Drosophila melanogaster Protein elav (elav) [P16914]

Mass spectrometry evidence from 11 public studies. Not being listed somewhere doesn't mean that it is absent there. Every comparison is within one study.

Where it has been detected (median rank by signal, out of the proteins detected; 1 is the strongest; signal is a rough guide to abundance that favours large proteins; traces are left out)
head	rank 790 of 4600 (4 studies, 300 to 1300)
prepupa	rank 3800 of 6900 (1 study)

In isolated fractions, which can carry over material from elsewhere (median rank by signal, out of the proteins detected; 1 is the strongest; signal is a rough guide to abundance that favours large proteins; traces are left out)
brain, mitochondria	rank 500 of 2000 (1 study)

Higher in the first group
dissected guts of adult male Drosophila melanogaster; P. entomophila infection (16 h) vs uninfected: quantified only in male 16 h infected (n=5)
indirect flight muscles of adult Drosophila melanogaster; salm knockdown vs wild type: 1.8-fold (n=2)

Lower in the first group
Drosophila S2R+ cells; Fl(2)d knockdown vs lacZ control knockdown: 1.5-fold (n=4)

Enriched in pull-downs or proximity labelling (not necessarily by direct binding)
mimi lncRNA antisense purification from heads of adult Drosophila melanogaster; UV-crosslinked mimi RNA pull-down vs non-crosslinked control: quantified only in UV crosslinked (n=4)
DNA pull-downs of in vitro assembled chromatin from Drosophila melanogaster embryo extract incubated with adult head nuclear extract; meta-loop anchor L34_A39 DNA vs control DNA pull-down: 2.1-fold (n=3)